# Mus musculus Protein IMPACT (Impact) [O55091]

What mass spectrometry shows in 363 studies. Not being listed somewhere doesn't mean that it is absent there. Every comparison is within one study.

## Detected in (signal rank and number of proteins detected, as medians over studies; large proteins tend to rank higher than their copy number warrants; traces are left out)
- pluripotent stem cells [no. 540 of 7000 (1 study)]
- ventral tegmental area [no. 410 of 3200 (1 study)]
- CGR8 cells [no. 570 of 6000 (1 study)]
- midbrain [no. 560 of 5100 (1 study)]
- hypothalamus [no. 520 of 3900 (9 studies, middle half 440 to 530)]
- retinal progenitor cells [no. 650 of 4700 (1 study)]
- primary neurons [no. 930 of 9200 (1 study)]
- podocytes [no. 1100 of 7400 (1 study)]
- suprachiasmatic nucleus [no. 480 of 1500 (1 study)]
- frontal cortex [no. 820 of 4200 (3 studies, 720 to 950)]
- medial forebrain bundle [no. 520 of 1500 (1 study)]
- gastruloids [no. 960 of 5000 (1 study)]
- brainstem [no. 1000 of 5000 (2 studies)]
- thalamus [no. 1100 of 5200 (2 studies, 770 to 1300)]
- spinal cord [no. 940 of 3400 (4 studies, 660 to 1400)]
- embryonic stem cells [no. 1200 of 5000 (24 studies, middle half 800 to 1700)]
- Neuro-2a cells [no. 1400 of 6900 (3 studies, 700 to 2300)]
- olfactory bulb [no. 1100 of 3600 (3 studies, 680 to 1600)]
- ventral mesencephalon [no. 680 of 1500 (1 study)]
- corpus callosum [no. 1300 of 5100 (2 studies, 1200 to 1400)]
- pericytes [no. 1300 of 5000 (1 study)]
- nucleus accumbens [no. 1100 of 3400 (2 studies, 650 to 1500)]
- mast cells [no. 1500 of 6600 (1 study)]
- striatum [no. 1300 of 5100 (9 studies, middle half 1100 to 1600)]
- calvarial osteoblasts [no. 1300 of 4800 (1 study)]
- cerebellum [no. 1500 of 6000 (9 studies, middle half 1400 to 2100)]
- tenocytes [no. 1600 of 6200 (1 study)]
- cortex [no. 1200 of 3400 (4 studies, 310 to 1500)]
- 3T3-L1 adipocytes [no. 1100 of 3000 (1 study)]
- forebrain excitatory neurons [no. 1400 of 4700 (1 study)]
- brain [no. 1400 of 4700 (44 studies, middle half 920 to 2000)]
- hippocampus [no. 1400 of 4300 (41 studies, middle half 1100 to 1700)]
- NIH-3T3 cells [no. 1600 of 5700 (5 studies, 840 to 2700)]
- skin fibroblasts [no. 1600 of 5400 (1 study)]
- prefrontal cortex [no. 1700 of 5600 (4 studies, 1400 to 2200)]
- pulmonary artery smooth muscle cells [no. 1100 of 2200 (1 study)]
- ML-1 cells [no. 1900 of 7000 (1 study)]
- cerebral cortex [no. 1600 of 4800 (14 studies, middle half 1300 to 1900)]
- lung fibroblasts [no. 2100 of 7100 (1 study)]
- caudate putamen [no. 950 of 1500 (1 study)]
- retina [no. 1800 of 4500 (12 studies, middle half 1300 to 1900)]
- forebrain [no. 1900 of 4700 (2 studies, 820 to 2900)]
- neural retina [no. 2200 of 6200 (2 studies, 1500 to 2900)]
- embryonic fibroblasts [no. 2200 of 6400 (21 studies, middle half 1600 to 2800)]
- MIN6 cells [no. 1500 of 3000 (1 study)]
- hippocampal neurons [no. 2500 of 7300 (2 studies, 2000 to 2900)]
- C2C12 cells [no. 2300 of 6100 (2 studies, 2100 to 2500)]
- circle of Willis [no. 1900 of 4000 (1 study)]
- cortical astrocytes [no. 2400 of 6500 (1 study)]
- peripheral nerve [no. 1600 of 2900 (1 study)]
- hippocampal CA pyramidal cell layer [no. 1800 of 3800 (1 study)]
- primary myoblasts [no. 2300 of 6000 (1 study)]
- motor cortex [no. 1400 of 2100 (1 study)]
- lung adenocarcinoma cells [no. 2200 of 5500 (1 study)]
- dorsal root ganglion [no. 2700 of 7900 (3 studies, 2500 to 3000)]
- NSC-34 cells [no. 2400 of 6300 (1 study)]
- sciatic nerve [no. 2500 of 6400 (5 studies, 2000 to 3900)]
- lens fiber cells [no. 1500 of 2400 (1 study)]
- gonadal white adipocytes [no. 2700 of 7600 (1 study)]
- head [no. 2400 of 5800 (1 study)]
- cardiac endothelial cells [no. 1500 of 2100 (1 study)]
- medial prefrontal cortex [no. 1600 of 2400 (1 study)]
- kidney glomerulus [no. 3100 of 8800 (1 study)]
- cortical neurons [no. 2800 of 6900 (3 studies, 2200 to 3800)]
- alveolar macrophages [no. 2100 of 4000 (1 study)]
- cortico-hippocampal neurons [no. 2100 of 3800 (1 study)]
- NCU10K cells [no. 2000 of 3600 (1 study)]
- inhibitory forebrain neurons [no. 2100 of 3800 (1 study)]
- fibroblasts [no. 3100 of 7900 (1 study)]
- thoracic aorta [no. 3100 of 7900 (1 study)]
- gonadal adipose tissue [no. 2800 of 6400 (1 study)]
- cultured microglia [no. 3000 of 7000 (1 study)]
- CLU177 cells [no. 2300 of 4100 (1 study)]
- Pfa1 cells [no. 2300 of 4100 (1 study)]
- neural stem cells [no. 2800 of 6000 (2 studies, 1000 to 4600)]
- subcutaneous adipose tissue [no. 3400 of 8700 (1 study)]
- dentate gyrus granule cell layer [no. 2200 of 3700 (1 study)]
- C2C12 myotubes [no. 2200 of 3700 (2 studies, 2200 to 2300)]
- quadriceps muscle [no. 2300 of 4000 (1 study)]
- thymus [no. 3300 of 7900 (2 studies, 2400 to 4300)]
- visceral adipose tissue [no. 3000 of 6300 (2 studies, 2500 to 3600)]
- heart left ventricle [no. 2800 of 5100 (1 study)]
- cortical cultures [no. 2600 of 4200 (1 study)]
- iKras PDAC cells [no. 2800 of 5100 (1 study)]
- anterior presomitic mesoderm [no. 3500 of 7500 (1 study)]
- somites [no. 3500 of 7500 (1 study)]
- muscle stem cells [no. 3100 of 5900 (2 studies)]
- embryo head [no. 3500 of 7400 (1 study)]
- cortical cultures (Mus musculus with Human alphaherpesvirus 1) [no. 2600 of 4100 (1 study)]
- posterior presomitic mesoderm [no. 3500 of 7400 (1 study)]
- epididymal white adipose tissue [no. 3100 of 5500 (4 studies, 2200 to 4400)]
- Hepa 1-6 cells [no. 3700 of 7800 (1 study)]
- nucleus pulposus [no. 2700 of 4300 (1 study)]
- pancreatic islets [no. 3900 of 8400 (3 studies, 2600 to 4400)]
- mini-oocytes [no. 3300 of 6000 (1 study)]
- splenic red pulp macrophages [no. 3500 of 6400 (1 study)]
- spinal cord stem cell cultures [no. 3000 of 4900 (1 study)]
- BV-2 cells [no. 3900 of 8100 (1 study)]
- lung [no. 3900 of 8000 (4 studies, 1900 to 6100)]
- neuroblastoma tumor [no. 4000 of 8200 (2 studies, 3800 to 4100)]
- liver sinusoidal endothelial cells [no. 3600 of 6500 (1 study)]
- Hoxb8-derived macrophages [no. 3200 of 5100 (2 studies, 2500 to 3800)]
- cultured hippocampal neurons [no. 3000 of 4400 (1 study)]
- glomeruli [no. 4400 of 9700 (1 study)]
- astrocytes [no. 3700 of 6800 (2 studies, 3600 to 3800)]
- immortalized bone marrow-derived macrophages [no. 3600 of 6300 (1 study)]
- liver [no. 3900 of 7400 (10 studies, middle half 3400 to 5100)]
- N9 microglia [no. 3700 of 6300 (1 study)]
- spinal cord neural stem cells [no. 3400 of 5400 (1 study)]
- bone marrow-derived macrophages [no. 3800 of 6400 (4 studies, 2900 to 4000)]
- embryo [no. 3600 of 5700 (1 study)]
- immortalized macrophages [no. 3300 of 4900 (1 study)]
- right atrium [no. 3500 of 5500 (1 study)]
- left atrium [no. 3500 of 5500 (1 study)]
- pancreatic epithelial cells [no. 3500 of 5400 (1 study)]
- ovary [no. 4000 of 6900 (2 studies, 3500 to 4600)]
- hippocampal graft (Homo sapiens with Mus musculus) [no. 4300 of 7600 (1 study)]
- subcutaneous white adipose tissue [no. 3800 of 6100 (3 studies, 3600 to 5100)]
- microglia [no. 4500 of 8300 (2 studies, 4200 to 4700)]
- heart [no. 3600 of 5400 (2 studies, 3100 to 4200)]
- cancer-associated fibroblasts [no. 3600 of 5500 (1 study)]
- peritoneal macrophages [no. 4100 of 6800 (1 study)]
- right ventricle [no. 3500 of 5100 (1 study)]
- B16-F10 cells [no. 4300 of 7400 (1 study)]
- IMG microglial cells [no. 4500 of 7700 (2 studies)]
- CD8+ T cells [no. 4500 of 7400 (4 studies, 4300 to 5200)]
- spleen [no. 4800 of 8100 (5 studies, 3600 to 5000)]
- kidney [no. 4400 of 6800 (5 studies, 3900 to 5500)]
- brain endothelial cells [no. 4500 of 7200 (1 study)]
- hepatocytes [no. 4800 of 7700 (2 studies, 4500 to 5000)]
- testis [no. 5300 of 8400 (3 studies, 3900 to 6900)]
- brown adipose tissue [no. 5200 of 7900 (1 study)]
- glomerulus [no. 5000 of 7400 (2 studies, 4300 to 5700)]
- Th2 cells [no. 4900 of 7100 (1 study)]
- blood progenitor cells [no. 5300 of 8300 (1 study)]
- stomach [no. 5100 of 7400 (2 studies, 4800 to 5300)]
- colon [no. 5800 of 8800 (1 study)]

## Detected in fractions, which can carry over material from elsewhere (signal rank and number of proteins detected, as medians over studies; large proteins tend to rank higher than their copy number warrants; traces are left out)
- stem cells, chromatin [no. 480 of 4300 (1 study)]
- embryonic fibroblasts, membranes [no. 640 of 3700 (1 study)]
- embryonic stem cells, cytosol [no. 610 of 3300 (1 study)]
- inferior colliculus, synaptosome-enriched P2 fraction [no. 790 of 4700 (1 study)]
- embryonic fibroblasts, cytoplasm [no. 540 of 2000 (1 study)]
- cerebral cortex, cytosol [no. 1100 of 8200 (1 study)]
- hippocampus, cytosol [no. 1200 of 7800 (1 study)]
- primary myoblasts, cytoplasm [no. 1000 of 3800 (1 study)]
- cortical neuron neurites, neurites [no. 1100 of 4500 (1 study)]
- embryonic stem cells, chromatin [no. 1600 of 7900 (1 study)]
- early differentiated embryonic stem cells, chromatin [no. 1200 of 4200 (1 study)]
- striatum, synaptosomes [no. 2000 of 7800 (1 study)]
- cortical neuron soma, soma [no. 1700 of 5800 (1 study)]
- cerebral cortex, synaptosomes [no. 2300 of 8100 (1 study)]

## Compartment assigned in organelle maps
- cytoplasm [liver]

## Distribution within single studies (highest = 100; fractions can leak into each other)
- brain 100, kidney 12, liver 9
- cultured microglia 100, BV-2 cells 51, microglia 33
- brain 100, liver 27, kidney 26
- brain 100, gonadal adipose tissue 33, subcutaneous white adipose tissue 24, skeletal muscle 17, down to liver 8
- dorsal spinal cord 100, sciatic nerve 35, dorsal root ganglion 33
- fractions of neural stem cells: cytosol 100, whole 47
- tectum 100, striatum 93, septum 65, hippocampus 63, down to cerebellum 31

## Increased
- 8-cell embryo vs 4-cell embryo [mouse oocytes and preimplantation embryos]: quantified only in 8-cell (n=3)
- activated vs naive [primary B cells from mouse lymph nodes]: quantified only in Activated control (n=3)
- LPS and IL-4 (24 h) vs naive [CD19+ B cells sorted from lymph nodes of adult C57BL/6 mice]: 13-fold (n=3)
- Compound 27 Elovl1 inhibitor (5 days) vs vehicle [cytoplasmic fraction of bone marrow cells from INR leukemic mice co-cultured with bone marrow endothelial cells]: 1.9-fold (n=3)
- 4 weeks vs 1 week of age [brain of C57BL/6J mice]: 1.9-fold (n=9)
- sorafenib vs DMSO [C2C12 mouse myotubes]: 1.8-fold (n=3)
- CD3/CD28 activation for 24 h vs non-stimulated, empty vector [primary CD4+ T cells from mice transduced with an empty vector]: 2.5-fold (n=4)
- CD3/CD28 activation for 48 h vs non-stimulated, empty vector [primary CD4+ T cells from mice transduced with an empty vector]: 3.6-fold (n=4)
- CD3/CD28 stimulation for 48 h vs not stimulated, Foxk1 knockout [CD8+ T cells from wild-type mice]: 1.7-fold (n=4)
- 50 nM rapamycin (40 h) vs DMSO in Ctu1 knockout cells [mouse EPP2 pancreatic cancer cells with doxycycline-induced Cas9]: 1.6-fold (n=5)
- 6-AN/Cys@ZIF-8 (24 h) vs untreated [mouse Hepa1-6 hepatoma cells]: 1.8-fold (n=4)
- hypoxia (10% O2) 24 h vs normoxia [mouse HL-1 cardiomyocyte cells]: 2.8-fold (n=3)
- hypoxia (10% O2) 48 h vs normoxia [mouse HL-1 cardiomyocyte cells]: 2.1-fold (n=3)
- LPS (24 h) vs untreated, in wild type cells [immortalized adult-derived mouse microglial (IMG) cells]: 1.6-fold (n=3)
- Pam3CSK4 (100 ng/mL, 6 h) vs untreated [immortalized bone-marrow-derived macrophages from mice]: 4.2-fold (n=3)
- Pam3CSK4 priming then transfected Kdo2-lipid A vs untreated [immortalized bone-marrow-derived macrophages from mice]: 4-fold (n=3)
- high-fat diet-induced obesity vs chow-fed control [inguinal white adipose tissue of adult male C57BL/6J mice]: 1.9-fold (n=5)
- Mycobacterium tuberculosis infection (MOI 5, 24 h) vs uninfected [J774.2 mouse macrophage cells]: 2.9-fold (n=3)
- Foxn1 overexpression vs GFP control, both in normoxia [cultured mouse keratinocytes co-cultured with dermal fibroblasts]: 2-fold
- Foxn1 overexpression vs GFP control, both in hypoxia [cultured mouse keratinocytes co-cultured with dermal fibroblasts]: 2.4-fold
- hepatocyte Tsc1 knockout with RagA GTP vs wild type [livers of adult female mice after 24 h fasting]: 1.4-fold (n=4)
- liver-specific Lonp1 knockout vs wild type [liver of mice]: 1.5-fold (n=3)
- hepatocyte-specific Atg7 knockout vs control [cytoplasmic fraction of livers from 3-month-old C57BL/6 mice]: 3.9-fold
- high-fat diet vs normal chow diet [liver of mice]: 1.8-fold (n=8)
- Ndufs4 knockout vs non-targeting control [allograft tumors of mouse melanoma cells grown in C57BL/6 mice]: 1.6-fold (n=4)
- APP NL-G-F knock-in vs wild type, 12 months old [CD11b-positive microglia isolated from cerebrum of mice]: 1.6-fold (n=3)
- CpG vs mock [MutuDC dendritic cell line from mouse]: 7.1-fold (n=3)
- Mettl9 knockout vs wild type [neural stem cells differentiated in culture from mouse E14 embryonic stem cells]: 2.9-fold (n=3)
- valinomycin vs vehicle [mouse NIH-3T3 fibroblasts]: 2.6-fold (n=3)
- cerulein-induced acute pancreatitis vs sham [pancreas of mice]: 1.9-fold (n=6)
- beta-cell Vps41 knockout vs floxed control [pancreatic islets of female mice]: 1.8-fold (n=3)
- Psmb7 knockout vs ROSA control knockout, untreated [RAW264.7-Dox-Cas9 mouse macrophage cells with Cas9 induced by doxycycline]: 2.3-fold (n=3)
- Psmb7 knockout vs ROSA control knockout, both stimulated with LPS [RAW264.7-Dox-Cas9 mouse macrophage cells with Cas9 induced by doxycycline]: 2.2-fold (n=3)
- Pkp2 conditional knockout vs control [right ventricle of mice]: 1.4-fold (n=5)
- 8 weeks vs 4 weeks of age [spleen of C57BL/6J mice]: 1.5-fold (n=10)

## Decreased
- CYLD-deficient vs wild-type, day 3 of reprogramming [mouse embryonic fibroblasts and early iPSC colonies during reprogramming with Yamanaka factors]: 1.6-fold (n=3)
- CYLD-deficient vs wild-type, day 4 of reprogramming [mouse embryonic fibroblasts and early iPSC colonies during reprogramming with Yamanaka factors]: 1.6-fold (n=3)
- Slc6a6 (TauT) knockout vs wild type [Lin-negative leukemia stem cells sorted from spleens of leukemic mice]: 1.8-fold (n=5)
- Neisseria OMVs (50 µg/mL, 24 h) vs PBS [mouse macrophages in culture]: 2.3-fold (n=3)
- poly(I:C) (10 µg/ml, 24 h) vs untrained [macrophages differentiated in culture from mouse Hoxb8 progenitors with M-CSF]: 1.6-fold (n=4)
- postnatal day 5 vs day 2 [oocytes isolated from mouse ovaries]: 8.9-fold (n=6)

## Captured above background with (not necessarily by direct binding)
- Advillin-Cre TurboID vs Cre-negative control, both given biotin water [streptavidin pull-downs from L3-L5 dorsal root ganglia of adult mice fed biotin water]: 8.6-fold (n=8)
- POLE3-TurboID pull-down vs control [streptavidin pull-downs of biotinylated proteins from S-phase synchronized mouse NIH3T3 cells]: 3.6-fold (n=2)
- APEX2 labeling vs APEX2-negative control [streptavidin pull-downs from ventral midbrain of adult mice with APEX2 expressed in dopaminergic neurons]: 3.7-fold (n=4)

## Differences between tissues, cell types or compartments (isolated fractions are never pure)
- isolated brain endothelial cells vs full brain tissue [Mus musculus]: 16-fold lower (n=4)
- cerebellum vs frontal cortex [Mus musculus]: 1.8-fold lower (n=8)
- cTECs vs mTECs [Mus musculus]: 1.5-fold higher (n=3)
- dorsal spinal cord vs dorsal root ganglia [Mus musculus]: 3-fold higher (n=6)
- kidney vs brain [Mus musculus]: 8.6-fold lower (n=2)
- kidney vs brain [Mus musculus]: 4-fold lower (n=2)
- liver vs brain [Mus musculus]: 11-fold lower (n=2)
- liver vs brain [Mus musculus]: 3.7-fold lower (n=2)

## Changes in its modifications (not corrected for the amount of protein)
- S137 phosphorylation (O55091): 450 mOsm/l medium vs 350 mOsm/l control, both at 37 °C [quiescent primary lung fibroblasts from mice, grown to confluence in culture]: 1.3-fold higher (n=2)
- S137 phosphorylation (O55091): 32 °C vs 37 °C, both in 350 mOsm/l medium [quiescent primary lung fibroblasts from mice, grown to confluence in culture]: 1.7-fold lower (n=2)